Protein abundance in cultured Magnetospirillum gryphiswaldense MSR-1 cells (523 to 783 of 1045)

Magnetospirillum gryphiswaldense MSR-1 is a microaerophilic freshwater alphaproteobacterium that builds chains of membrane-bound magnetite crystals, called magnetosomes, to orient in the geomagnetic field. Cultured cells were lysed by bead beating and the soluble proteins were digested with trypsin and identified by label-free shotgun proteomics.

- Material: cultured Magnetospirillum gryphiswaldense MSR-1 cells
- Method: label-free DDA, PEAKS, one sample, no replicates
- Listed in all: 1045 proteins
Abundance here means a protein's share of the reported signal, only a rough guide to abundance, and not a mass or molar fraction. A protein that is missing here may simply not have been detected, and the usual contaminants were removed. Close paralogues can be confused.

523. WP_024082334.1, CatB-related O-acetyltransferase: 100 ppm
524. WP_024081760.1, hypothetical protein: 100 ppm
525. WP_024081757.1, aspartate 1-decarboxylase: 99 ppm
526. WP_024079110.1, M48 family metallopeptidase: 98 ppm
527. WP_024080437.1, hypothetical protein: 97 ppm
528. WP_024079056.1, S1C family serine protease: 97 ppm
529. WP_024078534.1, hypothetical protein: 96 ppm
530. WP_024080270.1, response regulator: 96 ppm
531. WP_024082266.1, ribulose-phosphate 3-epimerase: 95 ppm
532. WP_084027889.1, outer membrane beta-barrel protein: 95 ppm
533. WP_024081776.1, NADP-dependent malic enzyme: 94 ppm
534. WP_024080030.1, diguanylate cyclase: 93 ppm
535. WP_024079879.1, cytochrome P450: 93 ppm
536. WP_234016272.1, protein phosphatase CheZ: 93 ppm
537. WP_041634251.1, DUF485 domain-containing protein: 93 ppm
538. WP_024082194.1, ubiquinone anaerobic biosynthesis protein UbiV: 93 ppm
539. WP_024079906.1, VIT domain-containing protein: 93 ppm
540. WP_024078312.1, 50S ribosomal protein L6: 92 ppm
541. WP_024080324.1, class II 3-deoxy-7-phosphoheptulonate synthase: 91 ppm
542. WP_024079069.1, response regulator: 91 ppm
543. WP_024078307.1, 50S ribosomal protein L14: 91 ppm
544. WP_024081653.1, methyl-accepting chemotaxis protein: 90 ppm
545. WP_024079562.1, NADH-quinone oxidoreductase subunit NuoG: 90 ppm
546. WP_024080412.1, PAS domain-containing protein: 89 ppm
547. WP_024079623.1, Fe-S protein assembly chaperone HscA: 88 ppm
548. WP_024080000.1, 50S ribosomal protein L21: 88 ppm
549. WP_024081499.1, Trm112 family protein: 88 ppm
550. WP_325012892.1, ribosome silencing factor: 87 ppm
551. WP_041633646.1, formate-dependent phosphoribosylglycinamide formyltransferase: 87 ppm
552. WP_024081984.1, acetylglutamate kinase: 87 ppm
553. WP_041633566.1, fumarylacetoacetate hydrolase family protein: 86 ppm
554. WP_024079975.1, ABC-type transport auxiliary lipoprotein family protein: 86 ppm
555. WP_024079858.1, amino acid ABC transporter substrate-binding protein: 85 ppm
556. WP_024081008.1, branched-chain amino acid aminotransferase: 85 ppm
557. WP_024079349.1, penicillin acylase family protein: 84 ppm
558. WP_024082120.1, cache domain-containing protein: 83 ppm
559. WP_024081673.1, phosphoglycerate kinase: 83 ppm
560. WP_024080373.1, ETC complex I subunit: 83 ppm
561. WP_024079294.1, serine--tRNA ligase: 83 ppm
562. WP_024079140.1, DUF3971 domain-containing protein: 82 ppm
563. WP_024079048.1, response regulator: 81 ppm
564. WP_024081955.1, GlcG/HbpS family heme-binding protein: 81 ppm
565. WP_041634897.1, cobaltochelatase subunit CobS: 81 ppm
566. WP_024079400.1, MerR family transcriptional regulator: 81 ppm
567. WP_024081953.1, sulfurtransferase TusA family protein: 80 ppm
568. WP_024081158.1, flagellar hook assembly protein FlgD: 80 ppm
569. WP_024081163.1, NAD(P)/FAD-dependent oxidoreductase: 80 ppm
570. WP_024079655.1, MaoC family dehydratase: 80 ppm
571. WP_024080579.1, magnetosome biogenesis CDF transporter MamB: 80 ppm
572. WP_024079354.1, proline--tRNA ligase: 79 ppm
573. WP_024082369.1, rhodanese-like domain-containing protein: 79 ppm
574. WP_024079536.1, NAD(P)/FAD-dependent oxidoreductase: 78 ppm
575. WP_024080665.1, division/cell wall cluster transcriptional repressor MraZ: 77 ppm
576. WP_024079790.1, 3-hydroxybutyryl-CoA dehydrogenase: 76 ppm
577. WP_024079974.1, MlaD family protein: 75 ppm
578. WP_024080335.1, flagellar assembly protein FliX: 75 ppm
579. WP_024081497.1, thioredoxin: 75 ppm
580. WP_024081770.1, flagellar motor switch protein FliN: 75 ppm
581. WP_024080529.1, hypothetical protein: 75 ppm
582. WP_024082168.1, energy-dependent translational throttle protein EttA: 75 ppm
583. WP_024082347.1, glycine--tRNA ligase subunit alpha: 74 ppm
584. WP_024079654.1, universal stress protein: 74 ppm
585. WP_024080049.1, thiol peroxidase: 74 ppm
586. WP_024081010.1, DUF6624 domain-containing protein: 74 ppm
587. WP_024080309.1, thiosulfate oxidation carrier protein SoxY: 74 ppm
588. WP_024080994.1, class I SAM-dependent methyltransferase: 74 ppm
589. WP_024079739.1, CvpA family protein: 73 ppm
590. WP_024078451.1, universal stress protein: 73 ppm
591. WP_024080358.1, phosphoglycolate phosphatase: 71 ppm
592. WP_024080266.1, FadR/GntR family transcriptional regulator: 71 ppm
593. WP_024081781.1, phosphoribosylamine--glycine ligase: 71 ppm
594. WP_024079158.1, response regulator: 71 ppm
595. WP_024080871.1, c-type cytochrome: 71 ppm
596. WP_024079215.1, pyruvate dehydrogenase complex E1 component subunit beta: 70 ppm
597. WP_024080970.1, enoyl-CoA hydratase: 70 ppm
598. WP_024078396.1, enoyl-CoA hydratase-related protein: 69 ppm
599. WP_024078291.1, DNA-directed RNA polymerase subunit beta': 69 ppm
600. WP_024082054.1, SPFH domain-containing protein: 69 ppm
601. WP_024080306.1, methyl-accepting chemotaxis protein: 68 ppm
602. WP_052588946.1, response regulator transcription factor: 68 ppm
603. WP_024080652.1, flagellar biosynthesis repressor FlbT: 67 ppm
604. WP_041633693.1, methylated-DNA--[protein]-cysteine S-methyltransferase: 67 ppm
605. WP_024080272.1, TusE/DsrC/DsvC family sulfur relay protein: 67 ppm
606. WP_024079121.1, anthranilate synthase component II: 67 ppm
607. WP_024080042.1, LutC/YkgG family protein: 67 ppm
608. WP_024081640.1, ATP-dependent protease subunit HslV: 66 ppm
609. WP_024081794.1, translation initiation factor IF-2: 66 ppm
610. WP_024081801.1, NAD(P)H-dependent flavin oxidoreductase: 66 ppm
611. WP_024080338.1, flagellar protein FlgN: 66 ppm
612. WP_024079519.1, ArsR/SmtB family transcription factor: 66 ppm
613. WP_024081411.1, Hsp20 family protein: 65 ppm
614. WP_041634388.1, hypothetical protein: 65 ppm
615. WP_024078986.1, methyl-accepting chemotaxis protein: 65 ppm
616. WP_041634445.1, 2-hydroxychromene-2-carboxylate isomerase: 65 ppm
617. WP_024079136.1, outer membrane protein: 65 ppm
618. WP_242410735.1, FAD-binding oxidoreductase: 65 ppm
619. WP_024082241.1, STAS domain-containing protein: 65 ppm
620. WP_024080643.1, TrpB-like pyridoxal phosphate-dependent enzyme: 64 ppm
621. WP_024081662.1, cyclic nucleotide-binding domain-containing protein: 64 ppm
622. WP_024081342.1, cytochrome c maturation protein CcmE: 64 ppm
623. WP_024079984.1, extracellular solute-binding protein: 64 ppm
624. WP_024079715.1, cyclic nucleotide-binding/CBS domain-containing protein: 63 ppm
625. WP_024079926.1, ATP phosphoribosyltransferase regulatory subunit: 63 ppm
626. WP_024081696.1, ribosome maturation factor RimM: 63 ppm
627. WP_024079054.1, Tim44 domain-containing protein: 63 ppm
628. WP_242410737.1, cell envelope integrity EipB family protein: 62 ppm
629. WP_024079457.1, glycine cleavage system protein R: 62 ppm
630. WP_024079313.1, ferredoxin family protein: 61 ppm
631. WP_242410706.1, OmpA family protein: 61 ppm
632. WP_024080446.1, HpcH/HpaI aldolase/citrate lyase family protein: 61 ppm
633. WP_024079096.1, acyl-CoA thioesterase: 60 ppm
634. WP_024078392.1, hypothetical protein: 60 ppm
635. WP_422612274.1, histidinol-phosphate transaminase: 60 ppm
636. WP_024081161.1, aldehyde dehydrogenase: 59 ppm
637. WP_024081036.1, aminomethyl-transferring glycine dehydrogenase subunit GcvPB: 59 ppm
638. WP_024079208.1, CTP synthase: 59 ppm
639. WP_024079480.1, response regulator: 59 ppm
640. WP_041633493.1, globin-coupled sensor protein: 59 ppm
641. WP_024079627.1, IscS subfamily cysteine desulfurase: 59 ppm
642. WP_024079672.1, SCO family protein: 59 ppm
643. WP_024079682.1, homospermidine synthase: 58 ppm
644. WP_024081078.1, hypothetical protein: 57 ppm
645. WP_024079709.1, ATP-dependent 6-phosphofructokinase: 57 ppm
646. WP_024078695.1, 2-isopropylmalate synthase: 57 ppm
647. WP_024080222.1, hydrolase: 57 ppm
648. WP_024079706.1, propionyl-CoA synthetase: 56 ppm
649. WP_024079449.1, UMP kinase: 56 ppm
650. WP_024079635.1, Lrp/AsnC family transcriptional regulator: 55 ppm
651. WP_024079344.1, flagellar motor protein MotB: 55 ppm
652. WP_024079198.1, response regulator transcription factor: 55 ppm
653. WP_024080479.1, DUF2934 domain-containing protein: 55 ppm
654. WP_024081771.1, FliH/SctL family protein: 54 ppm
655. WP_242410719.1, septal ring lytic transglycosylase RlpA family protein: 54 ppm
656. WP_242410733.1, ferredoxin-type protein NapG: 53 ppm
657. WP_024079666.1, 4Fe-4S dicluster domain-containing protein: 53 ppm
658. WP_024081261.1, CreA family protein: 53 ppm
659. WP_024080898.1, N-acetyl-gamma-glutamyl-phosphate reductase: 53 ppm
660. WP_024080340.1, flagellin: 53 ppm
661. WP_024078991.1, class I SAM-dependent methyltransferase: 53 ppm
662. WP_024081883.1, histidine--tRNA ligase: 52 ppm
663. WP_024081858.1, flagellar basal body L-ring protein FlgH: 52 ppm
664. WP_024079292.1, Sec-independent protein translocase protein TatB: 52 ppm
665. WP_024081037.1, aminomethyl-transferring glycine dehydrogenase subunit GcvPA: 51 ppm
666. WP_024078626.1, hypothetical protein: 51 ppm
667. WP_024079017.1, cell division protein ZapA: 50 ppm
668. WP_024080660.1, bacteriohemerythrin: 49 ppm
669. WP_024079189.1, four-helix bundle copper-binding protein: 49 ppm
670. WP_024079030.1, protein TolR: 49 ppm
671. WP_024079492.1, LolA family protein: 49 ppm
672. WP_024080230.1, chaperone NapD: 49 ppm
673. WP_024081406.1, methylmalonyl-CoA mutase: 48 ppm
674. WP_024081638.1, imidazole glycerol phosphate synthase subunit HisH: 48 ppm
675. WP_024078324.1, phosphomethylpyrimidine synthase ThiC: 47 ppm
676. WP_024082112.1, hypothetical protein: 47 ppm
677. WP_024080538.1, hypothetical protein: 47 ppm
678. WP_024082135.1, leucyl aminopeptidase family protein: 47 ppm
679. WP_024080221.1, alpha/beta fold hydrolase: 47 ppm
680. WP_024080699.1, DUF47 domain-containing protein: 46 ppm
681. WP_024078715.1, DUF2312 domain-containing protein: 46 ppm
682. WP_024080262.1, phosphoribosylaminoimidazolesuccinocarboxamide synthase: 46 ppm
683. WP_024080986.1, accessory factor UbiK family protein: 46 ppm
684. WP_024080308.1, sulfur oxidation c-type cytochrome SoxX: 46 ppm
685. WP_024081660.1, FAD-dependent thymidylate synthase: 45 ppm
686. WP_024078983.1, alpha/beta fold hydrolase: 45 ppm
687. WP_024082286.1, prephenate/arogenate dehydrogenase family protein: 44 ppm
688. WP_024079441.1, UDP-3-O-(3-hydroxymyristoyl)glucosamine N-acyltransferase: 44 ppm
689. WP_024079973.1, ABC transporter ATP-binding protein: 44 ppm
690. WP_024079834.1, phosphate ABC transporter substrate-binding protein: 43 ppm
691. WP_024082256.1, ribonuclease D: 43 ppm
692. WP_024079259.1, OmpA/MotB family protein: 43 ppm
693. WP_024079258.1, MBL fold metallo-hydrolase: 43 ppm
694. WP_024078527.1, efflux RND transporter periplasmic adaptor subunit: 43 ppm
695. WP_024078832.1, efflux RND transporter periplasmic adaptor subunit: 43 ppm
696. WP_024081131.1, group III truncated hemoglobin: 43 ppm
697. WP_024078838.1, M67 family metallopeptidase: 43 ppm
698. WP_024082268.1, transketolase: 43 ppm
699. WP_024079571.1, ATP-dependent Clp protease ATP-binding subunit ClpX: 43 ppm
700. WP_041633751.1, pentapeptide repeat-containing protein: 43 ppm
701. WP_024078540.1, 50S ribosomal protein L33: 43 ppm
702. WP_024081181.1, GatB/YqeY domain-containing protein: 43 ppm
703. WP_024079608.1, patatin-like phospholipase family protein: 42 ppm
704. WP_024082004.1, histidinol-phosphatase: 42 ppm
705. WP_024081473.1, ParB/RepB/Spo0J family partition protein: 42 ppm
706. WP_024080663.1, bacteriohemerythrin: 42 ppm
707. WP_024081720.1, glutaredoxin 3: 42 ppm
708. WP_024079090.1, response regulator: 42 ppm
709. WP_024079723.1, 3-oxoacyl-[acyl-carrier-protein] reductase: 41 ppm
710. WP_024079249.1, DNA gyrase subunit A: 41 ppm
711. WP_024080882.1, hypothetical protein: 41 ppm
712. WP_024078486.1, pyridoxal-phosphate-dependent aminotransferase family protein: 41 ppm
713. WP_024078298.1, 50S ribosomal protein L4: 41 ppm
714. WP_024080078.1, preQ(1) synthase: 41 ppm
715. WP_024079405.1, DUF177 domain-containing protein: 41 ppm
716. WP_041633821.1, peptidylprolyl isomerase: 41 ppm
717. WP_024081851.1, MotE family protein: 41 ppm
718. WP_024080982.1, tandem-95 repeat protein: 40 ppm
719. WP_024080905.1, Lrp/AsnC family transcriptional regulator: 40 ppm
720. WP_024078313.1, 50S ribosomal protein L18: 40 ppm
721. WP_024079637.1, AsnC family transcriptional regulator: 40 ppm
722. WP_024081936.1, hypothetical protein: 40 ppm
723. WP_024081045.1, pyridoxamine 5'-phosphate oxidase family protein: 38 ppm
724. WP_024081024.1, DJ-1/PfpI family protein: 38 ppm
725. WP_024082366.1, hypothetical protein: 38 ppm
726. WP_024079503.1, NAD(P)/FAD-dependent oxidoreductase: 38 ppm
727. WP_041634105.1, NYN domain-containing protein: 37 ppm
728. WP_041634056.1, tyrosine--tRNA ligase: 37 ppm
729. WP_024080507.1, methyl-accepting chemotaxis protein: 37 ppm
730. WP_024080310.1, thiosulfate oxidation carrier complex protein SoxZ: 37 ppm
731. WP_024081448.1, P-II family nitrogen regulator: 37 ppm
732. WP_024079502.1, c-type cytochrome: 37 ppm
733. WP_024081959.1, (d)CMP kinase: 37 ppm
734. WP_024081004.1, class II aldolase/adducin family protein: 37 ppm
735. WP_024080445.1, MaoC family dehydratase: 35 ppm
736. WP_024080339.1, flagellar hook-associated protein FlgK: 35 ppm
737. WP_024079724.1, ACP S-malonyltransferase: 35 ppm
738. WP_024081699.1, 3-isopropylmalate dehydratase large subunit: 35 ppm
739. WP_024081308.1, acyl-CoA carboxylase subunit beta: 35 ppm
740. WP_024081258.1, translation initiation factor IF-3: 34 ppm
741. WP_024080499.1, hypothetical protein: 34 ppm
742. WP_024082275.1, TAXI family TRAP transporter solute-binding subunit: 34 ppm
743. WP_024079439.1, acyl-ACP--UDP-N-acetylglucosamine O-acyltransferase: 34 ppm
744. WP_144084259.1, hypothetical protein: 34 ppm
745. WP_024079690.1, response regulator: 34 ppm
746. WP_024079442.1, OmpH family outer membrane protein: 34 ppm
747. WP_242410746.1, acetylornithine deacetylase: 33 ppm
748. WP_024079418.1, ribose 5-phosphate isomerase B: 33 ppm
749. WP_024079036.1, ATP-dependent zinc metalloprotease FtsH: 33 ppm
750. WP_024081667.1, argininosuccinate synthase: 33 ppm
751. WP_024081705.1, enoyl-ACP reductase FabI: 32 ppm
752. WP_144084281.1, AMP-binding protein: 32 ppm
753. WP_041634498.1, arsenate reductase (glutaredoxin): 32 ppm
754. WP_024078737.1, hypothetical protein: 32 ppm
755. WP_041634577.1, FixH family protein: 32 ppm
756. WP_024079029.1, protein TolQ: 32 ppm
757. WP_024079204.1, anthranilate synthase component I: 32 ppm
758. WP_024081759.1, alpha/beta hydrolase: 31 ppm
759. WP_024078499.1, hypothetical protein: 31 ppm
760. WP_024081821.1, cache domain-containing protein: 31 ppm
761. WP_024080909.1, LysR family transcriptional regulator: 31 ppm
762. WP_024079183.1, PhnD/SsuA/transferrin family substrate-binding protein: 31 ppm
763. WP_024081450.1, DUF1178 family protein: 31 ppm
764. WP_024081123.1, DUF1987 domain-containing protein: 31 ppm
765. WP_024078809.1, c-type cytochrome: 30 ppm
766. WP_024080346.1, arsenate reductase ArsC: 30 ppm
767. WP_041633952.1, sulfate adenylyltransferase subunit CysD: 30 ppm
768. WP_024080659.1, pirin family protein: 30 ppm
769. WP_024081298.1, hypothetical protein: 30 ppm
770. WP_024082233.1, hypothetical protein: 30 ppm
771. WP_024079108.1, efflux RND transporter periplasmic adaptor subunit: 30 ppm
772. WP_024081287.1, helix-turn-helix domain-containing protein: 29 ppm
773. WP_024082180.1, helix-turn-helix domain-containing protein: 29 ppm
774. WP_024078998.1, helix-turn-helix domain-containing protein: 29 ppm
775. WP_024079144.1, phosphate signaling complex protein PhoU: 29 ppm
776. WP_024079236.1, Chain B Strong Hydrogen Bonds In Photoactive Yellow Protein: 29 ppm
777. WP_024079214.1, pyruvate dehydrogenase (acetyl-transferring) E1 component subunit alpha: 29 ppm
778. WP_024081275.1, D-alanyl-D-alanine dipeptidase: 28 ppm
779. WP_024078970.1, dihydrodipicolinate synthase family protein: 28 ppm
780. WP_024082262.1, PTS IIA-like nitrogen regulatory protein PtsN: 28 ppm
781. WP_024078467.1, SDR family NAD(P)-dependent oxidoreductase: 28 ppm
782. WP_024080876.1, ATPase inhibitor subunit zeta: 28 ppm
783. WP_024081721.1, carbon-nitrogen hydrolase family protein: 27 ppm